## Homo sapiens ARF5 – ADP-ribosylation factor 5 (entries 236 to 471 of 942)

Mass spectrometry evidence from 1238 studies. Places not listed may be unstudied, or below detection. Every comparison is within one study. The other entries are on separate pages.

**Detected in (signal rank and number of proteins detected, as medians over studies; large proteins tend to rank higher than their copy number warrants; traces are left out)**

COR-L24 cells; rank 1700 of 8500 (1 study)
liver endothelial cells; rank 1700 of 8400 (1 study)
HFF-1 cells; rank 1200 of 4700 (4 studies, 990 to 2500)
oocytes; rank 800 of 1900 (1 study)
cultured cancer cells; rank 1700 of 8300 (1 study)
CuFi-5 cells; rank 1100 of 3700 (1 study)
SNU-387 cells; rank 1500 of 6300 (2 studies, 880 to 2100)
alveolar type 2 epithelial cells; rank 940 of 2600 (1 study)
pheochromocytoma cells; rank 1100 of 3600 (1 study)
placenta barrier model; rank 1600 of 7000 (1 study)
gingival crevicular fluid (Homo sapiens with microbial community); rank 920 of 2500 (1 study)
cardiac endothelial cells; rank 1700 of 8400 (1 study)
lung endothelial cells; rank 1700 of 8500 (1 study)
H4 cells; rank 1300 of 5100 (1 study)
BT-549 cells; rank 1400 of 5900 (4 studies, 740 to 4700)
monocytes; rank 1000 of 2900 (4 studies, 600 to 1300)
MV4-11 cells; rank 1400 of 6000 (5 studies, 220 to 3100)
blood outgrowth endothelial cells; rank 1700 of 8300 (1 study)
22Rv1 cells; rank 1400 of 5200 (7 studies, 300 to 1800)
epidermis; rank 890 of 2200 (2 studies, 590 to 1200)
SCaBER cells; rank 1400 of 5400 (1 study)
pancreatic duct-like organoids; rank 1400 of 5200 (2 studies, 1300 to 1500)
epidermal keratinocytes; rank 1100 of 3400 (2 studies, 950 to 1300)
451Lu cells; rank 1200 of 4000 (1 study)
prostate tumor xenograft; rank 740 of 1500 (1 study)
brain endothelial cells; rank 1800 of 8500 (1 study)
SK-BR-3 cells; rank 1400 of 5600 (3 studies, 240 to 2300)
MEG-01 cells; rank 1600 of 7300 (2 studies, 1500 to 1800)
microglia; rank 1600 of 7200 (1 study)
LUHMES cells; rank 1300 of 4700 (2 studies, 690 to 2000)
AMO-1 cells; rank 1400 of 5300 (1 study)
BT-20 cells; rank 1500 of 6000 (2 studies, 680 to 2300)
melanoma; rank 1700 of 7300 (3 studies, 390 to 2900)
HEK293T cells; rank 1500 of 5700 (37 studies, middle half 690 to 2300)
U-87 MG cells; rank 1400 of 5200 (4 studies, 1300 to 1800)
mesangial cells; rank 1600 of 6800 (1 study)
liver spheroids; rank 1500 of 5900 (1 study)
kidney endothelial cells; rank 1800 of 8500 (1 study)
entorhinal cortex; rank 1400 of 4800 (1 study)
patient-derived glioblastoma cells; rank 1300 of 4100 (1 study)
HAP1 cells; rank 1600 of 7000 (11 studies, middle half 1400 to 2700)
chronic lymphocytic leukemia cells; rank 1200 of 4000 (2 studies, 700 to 1800)
liver sinusoidal endothelial cells; rank 1600 of 6800 (1 study)
K562 cells; rank 1500 of 6000 (20 studies, middle half 1000 to 1900)
HFF-1 cells (Homo sapiens with Monkeypox virus); rank 1100 of 3000 (1 study)
LPS141 cells; rank 1600 of 6600 (1 study)
N/TERT-1 keratinocytes; rank 1700 of 6900 (1 study)
A549-ACE2 cells; rank 1500 of 5700 (3 studies, 1500 to 3100)
CD8+ T cell clones; rank 1100 of 2800 (1 study)
HepG2 cells; rank 1700 of 7000 (16 studies, middle half 1000 to 2100)
HCT116 cells; rank 1500 of 5600 (30 studies, middle half 1200 to 2000)
induced pluripotent stem cells; rank 1700 of 7300 (18 studies, middle half 1400 to 2100)
MIA PaCa-2 cells; rank 1500 of 5200 (12 studies, middle half 840 to 1800)
coronary artery smooth muscle cells; rank 1200 of 3600 (2 studies, 800 to 1600)
WM239A cells; rank 1700 of 7200 (1 study)
thymus; rank 1100 of 3100 (1 study)
NCI-H1650 cells; rank 1200 of 3300 (1 study)
fibroblasts (Homo sapiens with human cytomegalovirus); rank 1700 of 6600 (1 study)
intestinal epithelial cell monolayers; rank 1500 of 5500 (1 study)
DLD-1 cells; rank 1400 of 4600 (7 studies, 280 to 1900)
Jurkat cells; rank 1600 of 6200 (17 studies, middle half 610 to 1800)
A-498 cells; rank 1500 of 5300 (2 studies, 1200 to 1800)
cultured breast cell line; rank 1700 of 6900 (1 study)
mature scar; rank 770 of 1400 (1 study)
memory T cells; rank 1500 of 5500 (1 study)
aortic endothelial cells; rank 1600 of 6100 (2 studies, 1500 to 1700)
Huh7 cells (Homo sapiens with Dengue virus); rank 880 of 1800 (1 study)
Calu-3 cells (Homo sapiens with Severe acute respiratory syndrome coronavirus 2); rank 1800 of 7400 (4 studies, 790 to 2300)
PC-3 cells; rank 1700 of 6400 (9 studies, middle half 1600 to 1800)
TT cells; rank 1900 of 8100 (1 study)
SK-MEL-239 cells; rank 1400 of 4700 (1 study)
RD cells (Homo sapiens with Enterovirus A71); rank 1100 of 2600 (1 study)
T-ALL cells; rank 1800 of 7500 (1 study)
ascending colon; rank 1000 of 2300 (1 study)
kidney; rank 1200 of 3100 (6 studies, 550 to 1700)
lymphoma cell lines; rank 2000 of 9100 (1 study)
MCF10A cells; rank 1500 of 4900 (8 studies, middle half 660 to 1700)
NT2-D1 cells; rank 1500 of 4800 (1 study)
EGI-1 cells; rank 1600 of 5800 (1 study)
LS180 cells; rank 2200 of 11000 (1 study)
endometrial organoids; rank 690 of 1100 (1 study)
CD4+ T cells; rank 1900 of 7700 (2 studies, 1300 to 2400)
skeletal muscle; rank 1200 of 3000 (5 studies, 730 to 2600)
786-O cells; rank 990 of 2200 (1 study)
prefrontal cortex; rank 870 of 1600 (3 studies, 660 to 1800)
monocyte-derived macrophages; rank 1600 of 5700 (7 studies, 320 to 1900)
Hep3B2.1-7 cells; rank 1700 of 6600 (1 study)
PC-3 and PC-3M cells; rank 1100 of 2600 (1 study)
peripheral blood mononuclear cells; rank 1700 of 5900 (5 studies, 540 to 4200)
primary hepatocytes; rank 1500 of 4900 (3 studies, 1000 to 1500)
pancreatic neuroendocrine neoplasm; rank 1800 of 7000 (1 study)
iPSC-derived microglia; rank 1700 of 6500 (3 studies, 1000 to 2300)
hematopoietic stem cells; rank 1300 of 3500 (1 study)
liver; rank 1500 of 4700 (17 studies, middle half 1200 to 2100)
bone marrow mesenchymal stromal cells; rank 1500 of 4800 (2 studies, 1400 to 1600)
HPAC cells; rank 1400 of 4100 (2 studies, 740 to 2000)
honeycomb cyst airway; rank 1300 of 3500 (1 study)
EA.hy926 cells; rank 1900 of 7900 (2 studies, 1500 to 2400)
tumor; rank 1700 of 6200 (1 study)
KGN cells; rank 1400 of 4100 (3 studies, 530 to 2100)
coronary artery endothelial cells; rank 1300 of 3400 (2 studies, 1000 to 1600)
Capan-2 cells; rank 1100 of 2400 (3 studies, 700 to 1800)
breast cell lines; rank 1100 of 2300 (1 study)
iPS cells; rank 1400 of 3800 (4 studies, 1200 to 1500)
A549-hACE2 cells; rank 1800 of 6700 (1 study)
reticulocytes; rank 760 of 1200 (1 study)
JSQ-3 cells; rank 1300 of 3300 (1 study)
retinal pigment epithelium; rank 1900 of 7100 (1 study)
induced regulatory T cells; rank 1300 of 3500 (1 study)
cortical plate; rank 1100 of 2600 (1 study)
breast tumor; rank 1400 of 4100 (7 studies, 640 to 1800)
RKO cells; rank 1700 of 5600 (8 studies, middle half 1100 to 2000)
Huh7 xenograft tumor (Homo sapiens with Mus musculus); rank 1500 of 4400 (1 study)
gingival fibroblasts (Homo sapiens with Human alphaherpesvirus 1); rank 1600 of 5200 (1 study)
mesenchymal stem cells; rank 1800 of 6300 (3 studies, 1600 to 3500)
colorectal tumor; rank 1400 of 4000 (5 studies, 300 to 2300)
Flp-In 293 cells; rank 2000 of 7700 (1 study)
naive B cells; rank 1300 of 3300 (2 studies, 770 to 1800)
BT-474 cells; rank 1700 of 5800 (4 studies, 800 to 2200)
bone marrow mesenchymal progenitor cells; rank 1300 of 3500 (1 study)
cholangiocytes; rank 2000 of 7500 (1 study)
GAMG cells; rank 1900 of 7000 (2 studies, 1400 to 2400)
neuroblastoma cells; rank 900 of 1600 (1 study)
skin fibroblasts; rank 1500 of 4500 (6 studies, 730 to 5800)
iPSC-derived podocytes; rank 1300 of 3400 (1 study)
fibroblasts; rank 1700 of 5700 (6 studies, 750 to 4300)
breast; rank 1800 of 6600 (2 studies, 1800 to 1900)
colorectal adenoma; rank 1600 of 5200 (2 studies, 1000 to 2300)
Huh7 cells (Homo sapiens with Poliovirus); rank 970 of 1800 (1 study)
cortical neurons; rank 1100 of 2200 (1 study)
stem cell-derived cardiomyocyte aggregates; rank 1500 of 4000 (1 study)
HaCaT cells; rank 1300 of 3200 (6 studies, 680 to 2200)
naive T cells; rank 1700 of 5400 (1 study)
LN-18 cells; rank 1100 of 2300 (1 study)
HFE145 cells; rank 1100 of 2400 (1 study)
fibroblastic foci; rank 1000 of 2000 (2 studies, 800 to 1300)
hepatocyte spheroids; rank 1300 of 3200 (3 studies, 1300 to 2000)
CFPAC-1 cells; rank 1100 of 2200 (2 studies, 870 to 1300)
amnion; rank 1100 of 2100 (1 study)
iPSC-derived cardiomyocytes; rank 1800 of 6000 (7 studies, 300 to 3200)
A549-hACE2 cells (Homo sapiens with Severe acute respiratory syndrome coronavirus 2); rank 1900 of 6700 (1 study)
A549-ACE2 cells (Homo sapiens with Severe acute respiratory syndrome-related coronavirus); rank 1800 of 5700 (1 study)
dermal fibroblasts; rank 1700 of 5300 (10 studies, middle half 1400 to 2100)
U251 cells; rank 1700 of 5400 (3 studies, 1200 to 2000)
sputum; rank 1100 of 2200 (2 studies, 1000 to 1200)
synovial fibroblasts; rank 1800 of 6000 (1 study)
colon mucosa; rank 1400 of 3700 (4 studies, 1300 to 2300)
THP-1 macrophages; rank 1700 of 5200 (8 studies, middle half 1200 to 1900)
SW1990 cells; rank 2000 of 7000 (1 study)
proximal tubular epithelial cells; rank 1900 of 6400 (1 study)
SK-HEP-1 cells; rank 1400 of 3600 (1 study)
RPTEC/TERT1 cells; rank 1500 of 4000 (1 study)
CA1 region of hippocampus; rank 1700 of 5300 (1 study)
small airway; rank 1200 of 2600 (1 study)
embryonic stem cells; rank 2000 of 7200 (5 studies, 1500 to 3800)
HL-60 cells; rank 1800 of 5700 (3 studies, 1600 to 2200)
colon organoids; rank 1400 of 3300 (3 studies, 890 to 1800)
thyroid gland; rank 1500 of 4100 (2 studies, 1200 to 1900)
hTERT RPE-1 cells; rank 2000 of 7100 (3 studies, 1000 to 2700)
MOLT-4 cells; rank 1800 of 5600 (2 studies, 1200 to 2300)
Caco-2 cells; rank 1700 of 4900 (6 studies, 860 to 2300)
iPSC-derived neuronal cells; rank 2100 of 7600 (1 study)
DU145 cells; rank 1900 of 6200 (2 studies, 840 to 2900)
adipose-derived stem cells; rank 1300 of 3100 (1 study)
cytotrophoblast progenitor cells; rank 1300 of 2900 (1 study)
OV81.2 cells; rank 2000 of 7200 (1 study)
olfactory neuroepithelial cells; rank 1300 of 2900 (1 study)
skin-derived mast cells; rank 1600 of 4100 (1 study)
RD cells; rank 2100 of 7700 (2 studies, 1200 to 3000)
OVSAHO cells; rank 1700 of 5000 (1 study)
Huh7 cells; rank 2100 of 7300 (10 studies, middle half 1300 to 3100)
podocytes; rank 1300 of 2700 (2 studies, 970 to 1500)
synovial membrane; rank 2000 of 7000 (1 study)
peripheral blood leukemia cells; rank 1800 of 5600 (3 studies, 1600 to 2100)
NB1 cells; rank 2200 of 8300 (2 studies, 1600 to 2900)
urinary bladder; rank 1700 of 4600 (1 study)
regulatory T cells; rank 1400 of 3100 (1 study)
H1299 cells; rank 2100 of 7300 (3 studies, 610 to 3100)
iPSC-derived cortical neurons; rank 1800 of 5500 (2 studies, 1400 to 2200)
HBEC3-KT cells; rank 1700 of 4600 (1 study)
adrenal gland; rank 2000 of 6300 (3 studies, 440 to 3600)
hepatic stellate cells; rank 2000 of 6400 (1 study)
GP2d cells; rank 2000 of 6200 (1 study)
Huh7 cells (Homo sapiens with Zika virus); rank 1100 of 1800 (1 study)
CD34+ bone marrow cells; rank 1600 of 4100 (1 study)
SUIT-2 cells; rank 1200 of 2300 (2 studies, 840 to 1500)
conventional CD4+ T cells; rank 1400 of 3000 (1 study)
dermal lymphatic endothelial cells; rank 1700 of 4600 (1 study)
N/TERT keratinocytes; rank 1700 of 4700 (1 study)
bronchial epithelial cells; rank 1500 of 3700 (3 studies, 1000 to 1900)
Expi293F cells; rank 1500 of 3400 (1 study)
A375 cells; rank 2000 of 6000 (13 studies, middle half 1700 to 2400)
RPE1 cells; rank 1700 of 4600 (3 studies, 630 to 2900)
cardiac fibroblasts; rank 1400 of 3200 (2 studies, 1200 to 1600)
hepatocytes; rank 1500 of 3500 (7 studies, 1000 to 2200)
myotubes; rank 1500 of 3700 (2 studies, 1400 to 1700)
UMRC-2 cells; rank 1200 of 2400 (1 study)
ABC-1 cells; rank 1500 of 3300 (1 study)
SNU-C5 cells (Homo sapiens with Escherichia coli); rank 2400 of 9100 (1 study)
pluripotent stem cell-derived neurons; rank 1600 of 4100 (1 study)
MDA-MB-468 cells; rank 1900 of 5600 (5 studies, 370 to 3400)
colon submucosa/wall; rank 1400 of 3000 (1 study)
epithelium overlying fibroblastic foci; rank 1300 of 2500 (1 study)
CaOV3 cells; rank 1800 of 5000 (1 study)
Ishikawa cells; rank 1900 of 5400 (2 studies, 720 to 3000)
amniotic fluid cells; rank 1300 of 2700 (1 study)
circulating osteoprogenitor cells; rank 1400 of 2900 (1 study)
Huh-7 Lunet cells; rank 1300 of 2700 (1 study)
SW48 cells; rank 1500 of 3400 (1 study)
NCI-H660 cells; rank 2500 of 9500 (1 study)
RC-K8 cells; rank 2300 of 7800 (1 study)
LOUCY cells; rank 1600 of 3600 (1 study)
iPSC-derived retinal pigment epithelium; rank 2200 of 7600 (1 study)
enteroids; rank 2100 of 6300 (1 study)
A549-ACE2 cells (Homo sapiens with Severe acute respiratory syndrome coronavirus 2); rank 2000 of 5700 (3 studies, 1500 to 3000)
WI-38 cells; rank 1300 of 2500 (1 study)
CD3+ T cells; rank 1400 of 3100 (1 study)
peripheral blood AML blasts; rank 1900 of 5500 (1 study)
gastric cancer cell lines; rank 2300 of 7500 (1 study)
HPDE cells; rank 1300 of 2500 (1 study)
thoracic aorta; rank 2200 of 6800 (1 study)
C1R cells; rank 1200 of 2200 (1 study)
AGS cells; rank 1900 of 5300 (3 studies, 1400 to 2000)
Panc-1 cells; rank 2000 of 5600 (8 studies, middle half 1300 to 2600)
JeKo-1 cells; rank 2000 of 5500 (1 study)
THP-1 cells; rank 2100 of 6100 (9 studies, middle half 1800 to 3000)
soleus muscle; rank 1600 of 3600 (1 study)
dorsolateral prefrontal cortex; rank 1400 of 2800 (1 study)
lung tumor; rank 1800 of 4700 (5 studies, 750 to 2300)
OV231 cells; rank 2200 of 7200 (1 study)
SeAx cells; rank 1600 of 3500 (1 study)
tumor interstitial fluid; rank 1300 of 2200 (1 study)
infrarenal aorta; rank 1300 of 2300 (1 study)
QBI-293 cells; rank 2200 of 7000 (1 study)
iPSC-derived cardiac cells; rank 2200 of 6800 (1 study)
AsPC-1 cells; rank 2000 of 5300 (2 studies, 1900 to 2000)